## krt5.4 (Krt5.4 protein), Xenopus tropicalis

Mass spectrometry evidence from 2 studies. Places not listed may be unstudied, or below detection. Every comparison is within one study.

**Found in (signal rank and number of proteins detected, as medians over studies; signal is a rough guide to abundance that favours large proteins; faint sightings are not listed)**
toe tip; #180 of 2300 (1 study)
back skin; #200 of 2100 (1 study)
toe tip with claw; #780 of 2100 (1 study)

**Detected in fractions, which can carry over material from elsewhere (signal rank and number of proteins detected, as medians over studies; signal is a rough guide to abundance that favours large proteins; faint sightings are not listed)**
skin, stratum corneum; #1 of 1200 (1 study)